**N-Acetyltryptophan**

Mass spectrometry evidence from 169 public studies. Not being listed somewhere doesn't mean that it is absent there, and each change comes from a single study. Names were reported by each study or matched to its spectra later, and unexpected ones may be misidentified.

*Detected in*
• blood serum (Mus musculus) — 23 studies
• blood plasma (Homo sapiens) — 20 studies
• blood plasma (Mus musculus) — 17 studies
• feces (Homo sapiens) — 12 studies
• urine (Homo sapiens) — 8 studies
• blood serum (Homo sapiens) — 8 studies
• liver (Mus musculus) — 8 studies
• cecal contents (Mus musculus) — 5 studies
• feces (Mus musculus) — 4 studies
• heart (Mus musculus) — 4 studies
• blood plasma (Rattus norvegicus) — 3 studies
• whole plant (Arabidopsis thaliana) — 2 studies
• sputum (Homo sapiens) — 2 studies
• frontal cortex (Mus musculus) — 2 studies
• cultured cells (Streptomyces coelicolor) — 2 studies
• feces (microbial community with Homo sapiens) — 2 studies
• plant tissue (Aconitum carmichaelii) — 1 study
• cultured cells (Actinomycetales) — 1 study
• eggs (Aedes albopictus) — 1 study
• cultured cells (Alternaria sp.) — 1 study
• cultured cells (Alternaria tenuissima) — 1 study
• plant tissue (Amorpha fruticosa) — 1 study
• cultured cells (Amycolatopsis) — 1 study
• cultured cells (Amycolatopsis japonicum) — 1 study
• whole body (Apis mellifera) — 1 study
• seed (Arachis hypogaea) — 1 study
• mixed tissues (Ardisia japonica) — 1 study
• plant tissue (Arundina graminifolia) — 1 study
• plant tissue (Astragalus membranaceus) — 1 study
• plant tissue (Bassia scoparia) — 1 study
• plant tissue (Begonia cucullata) — 1 study
• plant tissue (Boehmeria nivea) — 1 study
• plant tissue (Broussonetia papyrifera) — 1 study
• L1 larva (Caenorhabditis elegans) — 1 study
• plant tissue (Calystegia hederacea) — 1 study
• blood serum (Canis lupus familiaris) — 1 study
• blood plasma (Canis lupus familiaris) — 1 study
• multiple tissues (Canna indica) — 1 study
• blood plasma (Capra hircus) — 1 study
• milk (Capra hircus) — 1 study
• plant tissue (Causonis japonica) — 1 study
• plant tissue (Clematis chinensis) — 1 study
• plant tissue (Coffea arabica) — 1 study
• brewed coffee (Coffea arabica) — 1 study
• plant tissue (Coptis chinensis) — 1 study
• mother bulb (Corydalis yanhusuo) — 1 study
• son bulb (Corydalis yanhusuo) — 1 study
• galia melon (Cucumis melo) — 1 study
• plant extract (Cyrtopodium glutiniferum) — 1 study
• cultured cells (Epicoccum nigrum) — 1 study
• fruit (Eriobotrya japonica) — 1 study
• plant tissue (Erythrina variegata) — 1 study
• plant tissue (Euonymus alatus) — 1 study
• mixed tissues (Ficus carica) — 1 study
• cultured cells (Fusobacterium nucleatum) — 1 study
• plant tissue (Glycine max) — 1 study
• edible part (Glycine max) — 1 study
• lung (Homo sapiens) — 1 study
• infant stool (Homo sapiens) — 1 study
• PLC cells (Homo sapiens) — 1 study
• stool (Homo sapiens) — 1 study
• pancreas (Homo sapiens) — 1 study
• blood (Homo sapiens) — 1 study
• blood serum (Homo sapiens with Plasmodium falciparum) — 1 study
• jejunum lumen (Homo sapiens) — 1 study
• xenograft tumor (Homo sapiens with Mus musculus) — 1 study
• HOG cells (Homo sapiens) — 1 study
• liver (Homo sapiens) — 1 study
• primary tumor (Homo sapiens) — 1 study
• metastatic tumor (Homo sapiens) — 1 study
• A549 cells (Homo sapiens) — 1 study
• clear cell renal cell carcinoma (Homo sapiens) — 1 study
• kidney (Homo sapiens) — 1 study
• plant tissue (Hypericum longistylum) — 1 study
• plant tissue (Juncus setchuensis) — 1 study
• foregut and midgut (Kyphosus vaigiensis) — 1 study
• cultured cells (Lacticaseibacillus casei) — 1 study
• plant tissue (Lespedeza thunbergii subsp. formosa) — 1 study
• plant tissue (Lycium chinense) — 1 study
• plant tissue (Lygodium japonicum) — 1 study
• silage (Medicago sativa) — 1 study
• several tissues (Michelia maudiae) — 1 study
• cultured cells (Mortierella alpina) — 1 study
• plant tissue (Morus alba) — 1 study
• ileal contents (Mus musculus) — 1 study
• ileum (Mus musculus) — 1 study
• placenta (Mus musculus) — 1 study
• cecal contents (Mus musculus with Clostridioides difficile) — 1 study
• blood (Mus musculus) — 1 study
• urine (Mus musculus with Clostridium sporogenes) — 1 study
• blood serum (Mus musculus with Anaerostipes sp.) — 1 study
• blood serum (Mus musculus with Citrobacter portucalensis) — 1 study
• cecal contents (Mus musculus with Bacteroides thetaiotaomicron) — 1 study
• cecal contents (Mus musculus with Clostridium sporogenes) — 1 study
• feces (Mus musculus with Bacteroides thetaiotaomicron) — 1 study
• feces (Mus musculus with Clostridium sporogenes) — 1 study
• feces (Mus musculus with Anaerostipes sp.) — 1 study
• feces (Mus musculus with Citrobacter portucalensis) — 1 study
• blood serum (Mus musculus with Bacteroides thetaiotaomicron with Collinsella aerofaciens with Eubacterium rectale with Parabacteroides distasonis with Edwardsiella tarda) — 1 study
• blood serum (Mus musculus with Bacteroides thetaiotaomicron with Collinsella aerofaciens with Eubacterium rectale with Parabacteroides distasonis with Edwardsiella tarda with Clostridium sporogenes) — 1 study
• blood serum (Mus musculus with Bacteroides thetaiotaomicron) — 1 study
• blood serum (Mus musculus with Clostridium sporogenes) — 1 study
• blood plasma (Mus musculus with Plasmodium chabaudi) — 1 study
• spleen (Mus musculus) — 1 study
• urine (Mus musculus) — 1 study
• cecal contents (Mus musculus with Eggerthella lenta) — 1 study
• large intestine contents (Mus musculus) — 1 study
• large intestine contents (Mus musculus with Eggerthella lenta) — 1 study
• small intestine contents (Mus musculus) — 1 study
• small intestine contents (Mus musculus with Eggerthella lenta) — 1 study
• small intestine (Mus musculus) — 1 study
• colon mucosa (Mus musculus) — 1 study
• stomach contents (Mus musculus) — 1 study
• proximal small intestine contents (Mus musculus) — 1 study
• mid small intestine contents (Mus musculus) — 1 study
• distal small intestine contents (Mus musculus) — 1 study
• colon contents (Mus musculus) — 1 study
• feces (Mus musculus with Limosilactobacillus reuteri) — 1 study
• kidney (Mus musculus) — 1 study
• brain (Mus musculus) — 1 study
• cerebral cortex (Mus musculus) — 1 study
• extensor digitorum longus muscle (Mus musculus) — 1 study
• soleus muscle (Mus musculus) — 1 study
• astrocytes (Mus musculus) — 1 study
• multiple tissues (Musa balbisiana) — 1 study
• several tissues (Nephrolepis auriculata) — 1 study
• leaf (Nicotiana benthamiana) — 1 study
• edible part (Ocimum basilicum) — 1 study
• rumen fluid (Ovis aries) — 1 study
• cultured cells (Phaeodactylum tricornutum) — 1 study
• fruit (Phoenix dactylifera) — 1 study
• plant tissue (Phyllostachys edulis) — 1 study
• plant tissue (Pithecellobium dulce) — 1 study
• plant tissue (Platycodon grandiflorus) — 1 study
• plant tissue (Pleuropterus multiflorus) — 1 study
• fruit (Prunus armeniaca) — 1 study
• plant tissue (Prunus persica) — 1 study
• several tissues (Pterocarpus macrocarpus) — 1 study
• plant tissue (Quercus aliena) — 1 study
• several tissues (Raphanus sativus) — 1 study
• blood serum (Rattus norvegicus) — 1 study
• amniotic fluid (Rattus norvegicus) — 1 study
• right ventricle (Rattus norvegicus) — 1 study
• hippocampus (Rattus norvegicus) — 1 study
• kidney (Rattus norvegicus) — 1 study
• colon (Rattus norvegicus) — 1 study
• ovary (Rattus norvegicus) — 1 study
• lung (Rattus norvegicus) — 1 study
• small intestine (Rattus norvegicus) — 1 study
• liver (Rattus norvegicus) — 1 study
• urine (Rattus norvegicus) — 1 study
• plant tissue (Rhynchosia volubilis) — 1 study
• plant tissue (Rosa multiflora) — 1 study
• mixed tissues (Sagittaria trifolia) — 1 study
• plant tissue (Salix chienii) — 1 study
• plant tissue (Schisandra chinensis) — 1 study
• plant tissue (Scutellaria barbata) — 1 study
• plant tissue (Sedum alfredii) — 1 study
• plant tissue (Selaginella moellendorffii) — 1 study
• plant tissue (Sesbania cannabina) — 1 study
• plant tissue (Solanum nigrum) — 1 study
• herbarium specimen (Solanum pseudoquina) — 1 study
• blood plasma (Sorex araneus) — 1 study
• edible part (Spinacia oleracea) — 1 study
• midgut contents (Spodoptera frugiperda) — 1 study
• plant tissue (Stemona japonica) — 1 study
• plant tissue (Tamarindus indica) — 1 study
• mixed tissues (Taxus wallichiana) — 1 study
• mixed tissues (Toxicodendron succedaneum) — 1 study
• several tissues (Triticum aestivum) — 1 study
• feces (microbial community with Mus musculus) — 1 study
• feces (microbial community with Panthera pardus) — 1 study
• feces (microbial community with Panthera tigris) — 1 study
• small intestine lumen (microbial community with Homo sapiens) — 1 study
• stool (microbial community with Homo sapiens) — 1 study
• tempeh (food fermentation metagenome) — 1 study
• truffle salt (food metagenome) — 1 study

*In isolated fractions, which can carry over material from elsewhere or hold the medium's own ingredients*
• cultured cells, culture medium (Acutalibacter muris) — 1 study
• cultured cells, culture medium (Akkermansia muciniphila) — 1 study
• cultured cells, culture medium (Bacteroides caecimuris) — 1 study
• cultured cells, culture medium (Clostridium innocuum) — 1 study
• cultured cells, culture medium (Eggerthella lenta) — 1 study
• cultured cells, culture medium (Flavonifractor plautii) — 1 study
• BeWo cells, culture medium (Homo sapiens) — 1 study
• HT-29 cells, culture medium (Homo sapiens) — 1 study
• Caco-2 cells, culture medium (Homo sapiens) — 1 study
• cultured cells, culture medium (Limosilactobacillus reuteri) — 1 study
• culture medium (Mus musculus) — 1 study
• cultured cells, culture medium (Staphylococcus aureus) — 1 study
• cultured cells, culture medium (Veillonella parvula) — 1 study

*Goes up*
• plasma of fasted young adult female mice of the Snell line | Snell dwarf vs normal | 1.8x (n=8)
• plasma of fasted young adult male mice of the global GHR knockout line | GHR knockout vs wild type | 1.7x (n=6)
• plasma of fasted young adult male mice of the Snell line | Snell dwarf vs normal | 2.1x (n=6)
• portal vein plasma of male C57BL/6J mice | vancomycin vs no antibiotic, both on high-fat diet | 1.6x (n=7)
• serum of mice | 8% hypoxia for 2 days vs normoxia | 1.6x (n=8)
• serum of C57BL/6J mice bearing orthotopic PDAC tumors | metronidazole vs untreated | 2.8x (n=5)
• serum of male C57BL/6 STAM-model mice at 4 weeks of age | STZ plus high-fat diet (STAM) vs control at 4 weeks of age | 1.7x (n=5)
• serum of adult male CD2F1 mice bearing C26 colon carcinoma tumors | cachectic vs non-cachectic C26 tumor, both on isocaloric feeding | 1.9x (n=10)
• cecal contents of adult male Swiss Webster mice | Bacteroides thetaiotaomicron mono-colonization vs germ-free | 2.4x (n=4)
• culture supernatant of Clostridium innocuum grown anaerobically in modified BHI broth vs uninoculated modified BHI broth processed like culture supernatants | Clostridium innocuum culture vs uninoculated medium | 10x (n=4)
• culture supernatant of Bacteroides caecimuris grown anaerobically in modified BHI broth vs uninoculated modified BHI broth processed like culture supernatants | Bacteroides caecimuris culture vs uninoculated medium | 9.1x (n=4)
• culture supernatant of Lactobacillus reuteri grown anaerobically in modified BHI broth vs uninoculated modified BHI broth processed like culture supernatants | Limosilactobacillus reuteri culture vs uninoculated medium | 1.6x (n=4)
• culture supernatant of Acutalibacter muris grown anaerobically in modified BHI broth vs uninoculated modified BHI broth processed like culture supernatants | Acutalibacter muris culture vs uninoculated medium | 33x (n=4); this study has 2 more such comparisons
• culture supernatant of Eggerthella lenta in defined EDM1 medium | DSM 2243 culture vs uninoculated medium, both with 10 mM acetate at 50 h | 8.1x (n=3)
• culture supernatant of Eggerthella lenta in defined EDM1 medium | AB8n2 culture vs uninoculated medium, both with 10 mM acetate at 50 h | 5x (n=3)
• culture supernatant of Eggerthella lenta in defined EDM1 medium | Valencia culture vs uninoculated medium, both with 10 mM acetate at 50 h | 14x (n=3)
• culture supernatant of Eggerthella lenta in defined EDM1 medium | 10 mM acetate vs 0 mM acetate in DSM 2243 cultures at 50 h | 25x (n=3); this study has 5 more such comparisons
• anaerobic liquid cultures of Eggerthella lenta (cells and medium) | 48 h vs 6 h of growth in BHI-R medium | 4.5x (n=3)
• anaerobic liquid cultures of Eggerthella lenta (cells and medium) | 48 h vs 6 h of growth in CHG-R medium | 4.3x (n=3)
• anaerobic liquid cultures of Eggerthella lenta (cells and medium) | 48 h vs 6 h of growth in Gifu-R medium | 4.3x (n=3)
• anaerobic liquid cultures of Eggerthella lenta (cells and medium) | 48 h vs 6 h of growth in Mega-R medium | 5.4x (n=3); this study has 3 more such comparisons
• feces of adult male Swiss Webster mice | Bacteroides thetaiotaomicron mono-colonization vs germ-free | 3x (n=4)
• feces of infants and young children | age 2 months vs birth | 2.1x (n=40)
• feces of infants and young children | age 6 months vs birth | 1.7x (n=40)
• feces of female C57BL/6J mice bearing subcutaneous tumors | high-cellulose purified diet vs low-fiber purified diet, both with anti-PD-1 | 3.1x (n=6)
• feces of female C57BL/6J mice bearing subcutaneous tumors | high-cellulose purified diet with 8% inulin vs low-fiber purified diet, both with anti-PD-1 | 4.9x (n=6)
• feces of adult male C57BL/6 mice | Altered Schaedler flora colonization vs germ-free | 1.9x (n=6)
• whole 7-day-old zebrafish larvae | ndufs2-/- vs wild type | quantified only in ndufs2 mutant (n=3)
• urine of gnotobiotic mice | Clostridium sporogenes colonization vs germ-free, in MCAD+/+ mice | quantified only in WT colonized (n=11)
• urine of gnotobiotic mice | Clostridium sporogenes colonization vs germ-free, in MCAD-/- mice | quantified only in MCAD KO colonized (n=12)
• urine of adult male Swiss Webster mice | conventional microbiota vs germ-free | 12x (n=3)

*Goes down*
• serum of adult male C57BL/6J mice | offspring high-fat diet vs control diet, mothers on control diet | 1.9x (n=7)
• serum of female C57BL/6J mice bearing subcutaneous tumors | low-fiber purified diet vs chow, both with anti-PD-1 | 1.6x (n=8)
• cecal content of cefoperazone-treated adult C57BL/6 mice | 30 h after C. difficile challenge vs before challenge | 2.2x (n=7)
• cecum content of 12-week-old mice | SPF microbiota colonization vs germ-free | 5x (n=7)
• stool of healthy adult volunteers | exclusive enteral nutrition diet vs omnivore diet | 1.8x (n=10)
• liver of adult male and female C57BL/6J mice | high-fat diet with 1.5% BHA vs high-fat diet alone | 2.5x (n=14)
• right ventricular free wall of adult male rats | SC144 vs vehicle, both in monocrotaline rats | 1.6x (n=10)